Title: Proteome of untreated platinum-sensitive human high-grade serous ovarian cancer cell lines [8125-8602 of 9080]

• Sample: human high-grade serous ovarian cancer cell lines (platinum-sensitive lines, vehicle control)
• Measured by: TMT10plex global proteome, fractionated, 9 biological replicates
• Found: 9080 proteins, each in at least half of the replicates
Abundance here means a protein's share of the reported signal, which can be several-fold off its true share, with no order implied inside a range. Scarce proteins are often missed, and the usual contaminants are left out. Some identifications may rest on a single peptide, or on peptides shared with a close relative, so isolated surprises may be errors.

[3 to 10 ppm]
• ABCA13 – ATP-binding cassette sub-family A member 13
• ABCC10 – ATP-binding cassette sub-family C member 10
• ABCD4 – Lysosomal cobalamin transporter ABCD4
• ABHD13 – Protein ABHD13
• ACTMAP – Actin maturation protease
• ACTN4 – K7EJH8_HUMAN Alpha-actinin-4
• ACVR1 – Activin receptor type-1
• ADCK1 – AarF domain-containing protein kinase 1
• ADRB2 – Beta-2 adrenergic receptor
• AGPAT2 – 1-acyl-sn-glycerol-3-phosphate acyltransferase beta
• ALK – ALK tyrosine kinase receptor
• ANKRD1 – Ankyrin repeat domain-containing protein 1
• ANKRD22 – Ankyrin repeat domain-containing protein 22
• AP5M1 – AP-5 complex subunit mu-1
• APC2 – Adenomatous polyposis coli protein 2
• APOL1 – Apolipoprotein L1
• APOL3 – Apolipoprotein L3
• AR – Androgen receptor
• ARAP2 – Arf-GAP with Rho-GAP domain, ANK repeat and PH domain-containing protein 2
• ARHGAP42 – Rho GTPase-activating protein 42
• ARHGAP45 – Rho GTPase-activating protein 45
• ARL15 – ADP-ribosylation factor-like protein 15
• ARSK – Arylsulfatase K
• ASAP3 – Arf-GAP with SH3 domain, ANK repeat and PH domain-containing protein 3
• ASTE1 – Single-strand DNA endonuclease ASTE1
• ATG10 – Ubiquitin-like-conjugating enzyme ATG10
• ATG4C – Cysteine protease ATG4C
• ATP2B2 – Plasma membrane calcium-transporting ATPase 2
• ATP6V0C – V-type proton ATPase 16 kDa proteolipid subunit c
• ATP6V1C2 – V-type proton ATPase subunit C 2
• ATXN7 – Ataxin-7
• AURKAIP1 – Small ribosomal subunit protein mS38
• AZGP1 – Zinc-alpha-2-glycoprotein
• B3GNT3 – N-acetyllactosaminide beta-1,3-N-acetylglucosaminyltransferase 3
• B9D1 – B9 domain-containing protein 1
• BCL6 – B-cell lymphoma 6 protein
• BCL7C – B-cell CLL/lymphoma 7 protein family member C
• BDP1 – Transcription factor TFIIIB component B'' homolog
• BHLHE41 – Class E basic helix-loop-helix protein 41
• BMP1 – Bone morphogenetic protein 1
• BORCS7 – BLOC-1-related complex subunit 7
• BRWD3 – Bromodomain and WD repeat-containing protein 3
• BSN – Protein bassoon
• BTBD9 – BTB/POZ domain-containing protein 9
• C15orf40 – UPF0235 protein C15orf40
• C1orf226 – Uncharacterized protein C1orf226
• C4BPA – C4b-binding protein alpha chain
• C5orf34 – Uncharacterized protein C5orf34
• C6orf136 – Uncharacterized protein C6orf136
• C8orf76 – Uncharacterized protein C8orf76
• CABLES2 – CDK5 and ABL1 enzyme substrate 2
• CACNA2D2 – Voltage-dependent calcium channel subunit alpha-2/delta-2
• CAMKMT – Calmodulin-lysine N-methyltransferase
• CARD6 – Caspase recruitment domain-containing protein 6
• CBX6 – Chromobox protein homolog 6
• CCDC126 – Coiled-coil domain-containing protein 126
• CCDC18 – Coiled-coil domain-containing protein 18
• CCDC77 – Coiled-coil domain-containing protein 77
• CCDC92 – Coiled-coil domain-containing protein 92
• CCND2 – G1/S-specific cyclin-D2
• CCNE2 – G1/S-specific cyclin-E2
• CCNI – Cyclin-I
• CD63 – CD63 antigen
• CDC42SE1 – CDC42 small effector protein 1
• CDKN2C – Cyclin-dependent kinase 4 inhibitor C
• CDKN3 – Cyclin-dependent kinase inhibitor 3
• CEP63 – Centrosomal protein of 63 kDa
• CES3 – Carboxylesterase 3
• CFAP410 – Cilia- and flagella-associated protein 410
• CGREF1 – Cell growth regulator with EF hand domain protein 1
• CHCHD1 – Small ribosomal subunit protein mS37
• CHCHD7 – Coiled-coil-helix-coiled-coil-helix domain-containing protein 7
• CHIC2 – Cysteine-rich hydrophobic domain-containing protein 2
• CHMP1A – A6NG32_HUMAN Charged multivesicular body protein 1a
• CHTF8 – Chromosome transmission fidelity protein 8 homolog
• CLCN2 – Chloride channel protein 2
• CLCN5 – H(+)/Cl(-) exchange transporter 5
• CLDN23 – Claudin-23
• CLDN3 – Claudin-3
• CLN6 – Ceroid-lipofuscinosis neuronal protein 6
• CMTM3 – CKLF-like MARVEL transmembrane domain-containing protein 3
• CNTRL – Centriolin
• COL17A1 – Collagen alpha-1(XVII) chain
• COL9A3 – Collagen alpha-3(IX) chain
• COX10 – Protoheme IX farnesyltransferase, mitochondrial
• CPNE8 – Copine-8
• CRACDL – CRACD-like protein
• CSNK1G2 – Casein kinase I isoform gamma-2
• CTSS – Cathepsin S
• CYBRD1 – Plasma membrane ascorbate-dependent reductase CYBRD1
• DCDC1 – Doublecortin domain-containing protein 1
• DEDD – Death effector domain-containing protein
• DENND1B – DENN domain-containing protein 1B
• DGCR2 – Integral membrane protein DGCR2/IDD
• DGCR6L – Protein DGCR6L
• DMWD – Dystrophia myotonica WD repeat-containing protein
• DNAAF3 – Dynein axonemal assembly factor 3
• DNAH10 – Dynein axonemal heavy chain 10
• DNAH7 – Dynein axonemal heavy chain 7
• DNAJB9 – DnaJ homolog subfamily B member 9
• DOCK2 – Dedicator of cytokinesis protein 2
• DOLPP1 – Dolichyldiphosphatase 1
• DPF1 – Zinc finger protein neuro-d4
• DPP4 – Dipeptidyl peptidase 4
• E2F3 – Transcription factor E2F3
• EBP – 3-beta-hydroxysteroid-Delta(8),Delta(7)-isomerase
• EDIL3 – EGF-like repeat and discoidin I-like domain-containing protein 3
• EEF1AKMT1 – EEF1A lysine methyltransferase 1
• EEIG2 – EEIG family member 2
• EFNB2 – Ephrin-B2
• EHF – ETS homologous factor
• EIF2AK1 – Eukaryotic translation initiation factor 2-alpha kinase 1
• ELAC1 – Zinc phosphodiesterase ELAC protein 1
• ELAPOR2 – Endosome/lysosome-associated apoptosis and autophagy regulator family member 2
• ELFN2 – Protein phosphatase 1 regulatory subunit 29
• ELOVL4 – Very long chain fatty acid elongase 4
• EMC10 – ER membrane protein complex subunit 10
• EMC6 – ER membrane protein complex subunit 6
• EMC9 – ER membrane protein complex subunit 9
• ENKD1 – Enkurin domain-containing protein 1
• ENTPD2 – Ectonucleoside triphosphate diphosphohydrolase 2
• ENTPD4 – Ectonucleoside triphosphate diphosphohydrolase 4
• ERCC8 – DNA excision repair protein ERCC-8
• ERO1B – ERO1-like protein beta
• FAM117A – Protein FAM117A
• FAM171A2 – Protein FAM171A2
• FAM185A – Protein FAM185A
• FAM219A – Protein FAM219A
• FAM221A – Protein FAM221A
• FAM241A – Uncharacterized protein FAM241A
• FAM241B – Protein FAM241B
• FAM76A – Protein FAM76A
• FANCG – Fanconi anemia group G protein
• FBXL15 – F-box/LRR-repeat protein 15
• FBXO45 – F-box/SPRY domain-containing protein 1
• FBXO46 – F-box only protein 46
• FDX2 – Ferredoxin-2, mitochondrial
• FGFR1 – Fibroblast growth factor receptor 1
• FGFR4 – Fibroblast growth factor receptor 4
• FHIT – Bis(5'-adenosyl)-triphosphatase
• FOXJ2 – Forkhead box protein J2
• FOXRED2 – FAD-dependent oxidoreductase domain-containing protein 2
• FZR1 – Fizzy-related protein homolog
• GALNT12 – Polypeptide N-acetylgalactosaminyltransferase 12
• GALNT18 – Polypeptide N-acetylgalactosaminyltransferase 18
• GAS2L3 – GAS2-like protein 3
• GBP5 – Guanylate-binding protein 5
• GFOD2 – Glucose-fructose oxidoreductase domain-containing protein 2
• GLUD2 – Glutamate dehydrogenase 2, mitochondrial
• GNB5 – Guanine nucleotide-binding protein subunit beta-5
• GNG4 – Guanine nucleotide-binding protein G(I)/G(S)/G(O) subunit gamma-4
• GPN2 – GPN-loop GTPase 2
• GPRC5B – G-protein coupled receptor family C group 5 member B
• GSKIP – GSK3B-interacting protein
• GSTT1 – Glutathione S-transferase theta-1
• GTF3A – Transcription factor IIIA
• GUCD1 – Protein GUCD1
• GXYLT2 – Glucoside xylosyltransferase 2
• GZF1 – GDNF-inducible zinc finger protein 1
• H2BC26 – Histone H2B type 3-B
• HACE1 – E3 ubiquitin-protein ligase HACE1
• HGFAC – Hepatocyte growth factor activator serine protease
• HIGD1A – HIG1 domain family member 1A, mitochondrial
• HMGCLL1 – 3-hydroxy-3-methylglutaryl-CoA lyase, cytoplasmic
• HMGXB3 – HMG domain-containing protein 3
• HNMT – Histamine N-methyltransferase
• HOMER2 – Homer protein homolog 2
• HOMEZ – Homeobox and leucine zipper protein Homez
• HOXA4 – Homeobox protein Hox-A4
• HOXA7 – Homeobox protein Hox-A7
• HPCAL4 – Hippocalcin-like protein 4
• HS6ST2 – Heparan-sulfate 6-O-sulfotransferase 2
• HSD17B14 – L-fucose dehydrogenase
• HSF2 – Heat shock factor protein 2
• HTR3E – 5-hydroxytryptamine receptor 3E
• ICOSLG – ICOS ligand
• ID2 – DNA-binding protein inhibitor ID-2
• IER3IP1 – Immediate early response 3-interacting protein 1
• IFFO2 – Intermediate filament family orphan 2
• IFI27 – Interferon alpha-inducible protein 27, mitochondrial
• IGFBP6 – Insulin-like growth factor-binding protein 6
• IL10RB – Interleukin-10 receptor subunit beta
• IL17RA – Interleukin-17 receptor A
• IL1RN – Interleukin-1 receptor antagonist protein
• IRF7 – Interferon regulatory factor 7
• ITFG2 – KICSTOR complex protein ITFG2
• JAG1 – Protein jagged-1
• JAG2 – Protein jagged-2
• JAK2 – Tyrosine-protein kinase JAK2
• JCAD – Junctional cadherin 5-associated protein
• JOSD1 – Josephin-1
• JPH2 – Junctophilin-2
• JRKL – Jerky protein homolog-like
• KATNIP – Katanin-interacting protein
• KCNT1 – Potassium channel subfamily T member 1
• KCTD2 – BTB/POZ domain-containing protein KCTD2
• KDM4D – Lysine-specific demethylase 4D
• KIF26B – Kinesin-like protein KIF26B
• KLHDC10 – Kelch domain-containing protein 10
• KLHDC8B – Kelch domain-containing protein 8B
• KLHL8 – Kelch-like protein 8
• KLHL9 – Kelch-like protein 9
• KLK5 – Kallikrein-5
• KXD1 – KxDL motif-containing protein 1
• LAMTOR4 – Ragulator complex protein LAMTOR4
• LDAF1 – Lipid droplet assembly factor 1
• LDOC1 – Protein LDOC1
• LGR4 – Leucine-rich repeat-containing G-protein coupled receptor 4
• LIN28B – Protein lin-28 homolog B
• LMBR1 – Limb region 1 protein homolog
• LMBRD1 – Lysosomal cobalamin transport escort protein LMBD1
• LRIG1 – Leucine-rich repeats and immunoglobulin-like domains protein 1
• LRIG3 – Leucine-rich repeats and immunoglobulin-like domains protein 3
• LRP12 – Low-density lipoprotein receptor-related protein 12
• LRRC14 – Leucine-rich repeat-containing protein 14
• LY6E – Lymphocyte antigen 6E
• MANBAL – Protein MANBAL
• MANSC1 – MANSC domain-containing protein 1
• MAPK11 – Mitogen-activated protein kinase 11
• MAPK7 – Mitogen-activated protein kinase 7
• MBOAT1 – Membrane-bound glycerophospholipid O-acyltransferase 1
• METTL6 – tRNA N(3)-cytidine methyltransferase METTL6
• METTL8 – tRNA N(3)-cytidine methyltransferase METTL8, mitochondrial
• MFAP3 – Microfibril-associated glycoprotein 3
• MFSD1 – Lysosomal dipeptide transporter MFSD1
• MFSD14B – Hippocampus abundant transcript-like protein 1
• MFSD3 – Major facilitator superfamily domain-containing protein 3
• MFSD4B – Sodium-dependent glucose transporter 1
• MFSD6 – Major facilitator superfamily domain-containing protein 6
• MGAT3 – Beta-1,4-mannosyl-glycoprotein 4-beta-N-acetylglucosaminyltransferase
• MGST2 – Microsomal glutathione S-transferase 2
• MISP3 – Uncharacterized protein MISP3
• MLLT10 – Protein AF-10
• MLLT6 – Protein AF-17
• MNT – Max-binding protein MNT
• MOB3B – MOB kinase activator 3B
• MORC4 – MORC family CW-type zinc finger protein 4
• MREG – Melanoregulin
• MRFAP1 – MORF4 family-associated protein 1
• MRPL42 – Large ribosomal subunit protein mL42
• MSANTD4 – Myb/SANT-like DNA-binding domain-containing protein 4
• MT-ND3 – NADH-ubiquinone oxidoreductase chain 3
• MUC20 – Mucin-20
• MVB12B – Multivesicular body subunit 12B
• MX2 – Interferon-induced GTP-binding protein Mx2
• MYC – Myc proto-oncogene protein
• N4BP3 – NEDD4-binding protein 3
• NACAD – NAC-alpha domain-containing protein 1
• NAT8L – N-acetylaspartate synthetase
• NDFIP1 – NEDD4 family-interacting protein 1
• NEK3 – Serine/threonine-protein kinase Nek3
• NFASC – Neurofascin
• NFATC2 – Nuclear factor of activated T-cells, cytoplasmic 2
• NFE2L3 – Nuclear factor erythroid 2-related factor 3
• NFIL3 – Nuclear factor interleukin-3-regulated protein
• NGEF – Ephexin-1
• NHS – Actin remodeling regulator NHS
• NIPA2 – Magnesium transporter NIPA2
• NOS1AP – Carboxyl-terminal PDZ ligand of neuronal nitric oxide synthase protein
• NPRL3 – GATOR1 complex protein NPRL3
• NPTX2 – Neuronal pentraxin-2
• NR1D2 – Nuclear receptor subfamily 1 group D member 2
• NR1H2 – Oxysterols receptor LXR-beta
• NRP2 – Neuropilin-2
• NTHL1 – Endonuclease III-like protein 1
• NTNG1 – Netrin-G1
• NUDT14 – Uridine diphosphate glucose pyrophosphatase NUDT14
• NUDT22 – Uridine diphosphate glucose pyrophosphatase NUDT22
• PABPC4L – Polyadenylate-binding protein 4-like
• PADI1 – Protein-arginine deiminase type-1
• PADI2 – Protein-arginine deiminase type-2
• PAFAH2 – Platelet-activating factor acetylhydrolase 2, cytoplasmic
• PAGR1 – PAXIP1-associated glutamate-rich protein 1
• PAQR7 – Membrane progestin receptor alpha
• PARD3B – Partitioning defective 3 homolog B
• PAX6 – Paired box protein Pax-6
• PBLD – Phenazine biosynthesis-like domain-containing protein
• PCDHA8 – Protocadherin alpha-8
• PCDHB11 – Protocadherin beta-11
• PDE2A – cGMP-dependent 3',5'-cyclic phosphodiesterase
• PDE8A – High affinity cAMP-specific and IBMX-insensitive 3',5'-cyclic phosphodiesterase 8A
• PDP2 – [Pyruvate dehydrogenase [acetyl-transferring]]-phosphatase 2, mitochondrial
• PDPN – Podoplanin
• PEX2 – Peroxisome biogenesis factor 2
• PGBD3 – PiggyBac transposable element-derived protein 3
• PHETA1 – Sesquipedalian-1
• PHLDA3 – Pleckstrin homology-like domain family A member 3
• PIK3CD – Phosphatidylinositol 4,5-bisphosphate 3-kinase catalytic subunit delta isoform
• PITPNM3 – Membrane-associated phosphatidylinositol transfer protein 3
• PITX1 – Pituitary homeobox 1
• PKN3 – Serine/threonine-protein kinase N3
• PLAGL2 – Zinc finger protein PLAGL2
• PLCB1 – 1-phosphatidylinositol 4,5-bisphosphate phosphodiesterase beta-1
• PLEKHH3 – Pleckstrin homology domain-containing family H member 3
• PLPP6 – Polyisoprenoid diphosphate/phosphate phosphohydrolase PLPP6
• PLXNA3 – Plexin-A3
• PMAIP1 – Phorbol-12-myristate-13-acetate-induced protein 1
• PMEPA1 – Protein TMEPAI
• PNMA2 – Paraneoplastic antigen Ma2
• POC1B – POC1 centriolar protein homolog B
• POLR2K – DNA-directed RNA polymerases I, II, and III subunit RPABC4
• PPARD – Peroxisome proliferator-activated receptor delta
• PPM1E – Protein phosphatase 1E
• PPP2R3B – Serine/threonine-protein phosphatase 2A regulatory subunit B'' subunit beta
• PRADC1 – Protease-associated domain-containing protein 1
• PRAME – Melanoma antigen preferentially expressed in tumors
• PRDM11 – PR domain-containing protein 11
• PRKAA2 – 5'-AMP-activated protein kinase catalytic subunit alpha-2
• PRKCH – Protein kinase C eta type
• PRKX – cAMP-dependent protein kinase catalytic subunit PRKX
• PRR15L – Proline-rich protein 15-like protein
• PRR5L – Proline-rich protein 5-like
• PRXL2C – Peroxiredoxin-like 2C
• PSG3 – Pregnancy-specific beta-1-glycoprotein 3
• PSORS1C2 – Psoriasis susceptibility 1 candidate gene 2 protein
• PTGES – Prostaglandin E synthase
• PTGS2 – Prostaglandin G/H synthase 2
• PTPN18 – Tyrosine-protein phosphatase non-receptor type 18
• PYDC1 – Pyrin domain-containing protein 1
• RAB31 – Ras-related protein Rab-31
• RAC2 – Ras-related C3 botulinum toxin substrate 2
• RAD51D – DNA repair protein RAD51 homolog 4
• RASA4 – Ras GTPase-activating protein 4
• RASSF3 – Ras association domain-containing protein 3
• RASSF4 – Ras association domain-containing protein 4
• RASSF5 – Ras association domain-containing protein 5
• RBM18 – Probable RNA-binding protein 18
• RBM4B – RNA-binding protein 4B
• RGL3 – Ral guanine nucleotide dissociation stimulator-like 3
• RILPL2 – RILP-like protein 2
• RIMKLB – Beta-citrylglutamate synthase B
• RIMS2 – Regulating synaptic membrane exocytosis protein 2
• RIPK4 – Receptor-interacting serine/threonine-protein kinase 4
• RNF167 – E3 ubiquitin-protein ligase RNF167
• RNF185 – E3 ubiquitin-protein ligase RNF185
• RNF6 – E3 ubiquitin-protein ligase RNF6
• RNLS – Renalase
• RPL36AL – Ribosomal protein eL42-like
• SATB2 – DNA-binding protein SATB2
• SCAPER – S phase cyclin A-associated protein in the endoplasmic reticulum
• SCNM1 – Sodium channel modifier 1
• SCOC – Short coiled-coil protein
• SDHAF1 – Succinate dehydrogenase assembly factor 1, mitochondrial
• SEC61G – Protein transport protein Sec61 subunit gamma
• SELENON – Selenoprotein N
• SEPTIN5 – Septin-5
• SERINC3 – Serine incorporator 3
• SETD5 – Histone-lysine N-methyltransferase SETD5
• SGCB – Beta-sarcoglycan
• SH3BP5 – SH3 domain-binding protein 5
• SH3GL2 – Endophilin-A1
• SIMC1 – SUMO-interacting motif-containing protein 1
• SIVA1 – Apoptosis regulatory protein Siva
• SKIL – Ski-like protein
• SLC15A4 – Solute carrier family 15 member 4
• SLC20A2 – Sodium-dependent phosphate transporter 2
• SLC27A3 – Long-chain fatty acid transport protein 3
• SLC27A6 – Long-chain fatty acid transport protein 6
• SLC2A10 – Solute carrier family 2, facilitated glucose transporter member 10
• SLC38A9 – Neutral amino acid transporter 9
• SLC39A3 – Zinc transporter ZIP3
• SLC41A3 – Solute carrier family 41 member 3
• SLC4A11 – Solute carrier family 4 member 11
• SLC50A1 – Sugar transporter SWEET1
• SLC52A2 – Solute carrier family 52, riboflavin transporter, member 2
• SLC8A1 – Sodium/calcium exchanger 1
• SLC9A8 – Sodium/hydrogen exchanger 8
• SLPI – Antileukoproteinase
• SMAGP – Small cell adhesion glycoprotein
• SMIM13 – Small integral membrane protein 13
• SNAPC2 – snRNA-activating protein complex subunit 2
• SNAPC3 – snRNA-activating protein complex subunit 3
• SNRK – SNF-related serine/threonine-protein kinase
• SNX10 – Sorting nexin-10
• SP6 – Transcription factor Sp6
• SPA17 – Sperm surface protein Sp17
• SPATA2 – Spermatogenesis-associated protein 2
• SPHK1 – Sphingosine kinase 1
• SPHK2 – Sphingosine kinase 2
• SPIN4 – Spindlin-4
• SPTLC3 – Serine palmitoyltransferase 3
• SSBP3 – Single-stranded DNA-binding protein 3
• ST3GAL2 – CMP-N-acetylneuraminate-beta-galactosamide-alpha-2,3-sialyltransferase 2
• STARD3NL – STARD3 N-terminal-like protein
• STK16 – Serine/threonine-protein kinase 16
• STK32C – Serine/threonine-protein kinase 32C
• STK36 – Serine/threonine-protein kinase 36
• STS – Steryl-sulfatase
• STXBP5L – Syntaxin-binding protein 5-like
• STXBP6 – Syntaxin-binding protein 6
• SUPT20HL2 – Transcription factor SPT20 homolog-like 2
• SUPT3H – Transcription initiation protein SPT3 homolog
• SV2A – Synaptic vesicle glycoprotein 2A
• SYCE1 – Synaptonemal complex central element protein 1
• SYDE2 – Rho GTPase-activating protein SYDE2
• SYNM – Synemin
• TAF1D – TATA box-binding protein-associated factor RNA polymerase I subunit D
• TAFAZZIN – Tafazzin
• TCEA3 – Transcription elongation factor A protein 3
• TCF7L2 – Transcription factor 7-like 2
• TEN1 – CST complex subunit TEN1
• TENM3 – Teneurin-3
• TENT4A – Terminal nucleotidyltransferase 4A
• THBD – Thrombomodulin
• TIGD1 – Tigger transposable element-derived protein 1
• TMEM127 – Transmembrane protein 127
• TMEM138 – Transmembrane protein 138
• TMEM164 – Transmembrane protein 164
• TMEM177 – Transmembrane protein 177
• TMEM181 – Transmembrane protein 181
• TMEM256 – Transmembrane protein 256
• TMEM259 – Membralin
• TMEM35B – Transmembrane protein 35B
• TMEM40 – Transmembrane protein 40
• TMEM51 – Transmembrane protein 51
• TMEM63A – Mechanosensitive cation channel TMEM63A
• TMEM67 – Meckelin
• TMPRSS4 – Transmembrane protease serine 4
• TNFRSF10A – Tumor necrosis factor receptor superfamily member 10A
• TNRC6C – Trinucleotide repeat-containing gene 6C protein
• TNS4 – Tensin-4
• TOR2A – Torsin-2A
• TPGS1 – Tubulin polyglutamylase complex subunit 1
• TPK1 – Thiamine pyrophosphokinase 1
• TPPP – Tubulin polymerization-promoting protein
• TPST2 – Protein-tyrosine sulfotransferase 2
• TRIM13 – E3 ubiquitin-protein ligase TRIM13
• TRIM58 – E3 ubiquitin-protein ligase TRIM58
• TRIM68 – E3 ubiquitin-protein ligase TRIM68
• TRMT44 – Probable tRNA (uracil-O(2)-)-methyltransferase
• TSKU – Tsukushi
• TSPAN10 – Tetraspanin-10
• TSPAN13 – Tetraspanin-13
• TTC3 – E3 ubiquitin-protein ligase TTC3
• TTC31 – Tetratricopeptide repeat protein 31
• TTLL5 – Tubulin polyglutamylase TTLL5
• TUBB2B – Tubulin beta-2B chain
• TUSC1 – Tumor suppressor candidate gene 1 protein
• TYRO3 – Tyrosine-protein kinase receptor TYRO3
• UBIAD1 – UbiA prenyltransferase domain-containing protein 1
• UBOX5 – RING finger protein 37
• UNKL – E9PDK2_HUMAN Putative E3 ubiquitin-protein ligase UNKL
• UPK1B – Uroplakin-1b
• UQCC3 – Ubiquinol-cytochrome-c reductase complex assembly factor 3
• UQCC4 – Ubiquinol-cytochrome c reductase complex assembly factor 4
• USF1 – Upstream stimulatory factor 1
• UVSSA – UV-stimulated scaffold protein A
• VAMP3 – Vesicle-associated membrane protein 3
• VILL – Villin-like protein
• VMA22 – Vacuolar ATPase assembly protein VMA22
• VSTM2L – V-set and transmembrane domain-containing protein 2-like protein
• WDR24 – GATOR2 complex protein WDR24
• WDR25 – WD repeat-containing protein 25
• WDR87 – WD repeat-containing protein 87
• WHAMM – WASP homolog-associated protein with actin, membranes and microtubules
• XKR7 – XK-related protein 7
• XPA – DNA repair protein complementing XP-A cells
• YAF2 – YY1-associated factor 2
• ZBTB38 – Zinc finger and BTB domain-containing protein 38
• ZBTB41 – Zinc finger and BTB domain-containing protein 41
• ZC4H2 – Zinc finger C4H2 domain-containing protein
• ZDHHC3 – Palmitoyltransferase ZDHHC3
• ZFP62 – Zinc finger protein 62 homolog
• ZNF316 – Zinc finger protein 316
• ZNF408 – Zinc finger protein 408
• ZNF48 – Zinc finger protein 48
• ZNF567 – Zinc finger protein 567
• ZNF595 – Zinc finger protein 595
• ZNF646 – Zinc finger protein 646
• ZNF654 – Zinc finger protein 654
• ZNF655 – Zinc finger protein 655
• ZNF658 – Zinc finger protein 658
• ZNF8 – Zinc finger protein 8
• ZNF845 – Zinc finger protein 845
• ZNF99 – Zinc finger protein 99
• ZNHIT1 – Zinc finger HIT domain-containing protein 1
• ZSCAN21 – Zinc finger and SCAN domain-containing protein 21
• ZSWIM9 – Uncharacterized protein ZSWIM9